**Homo sapiens TMEM202 – Transmembrane protein 202**

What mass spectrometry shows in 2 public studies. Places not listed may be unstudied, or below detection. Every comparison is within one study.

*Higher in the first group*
- human U251 glioblastoma cells under continuous temozolomide treatment | temozolomide for 10 days vs untreated | 1.7x (n=5)
- human U251 glioblastoma cells under continuous temozolomide treatment | temozolomide for 13 days vs untreated | 1.8x (n=5)

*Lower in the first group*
- proliferative early-passage human IMR90 lung fibroblasts | serum starvation (0.01% FBS, 1 day) vs complete medium | quantified only in untreated (n=3)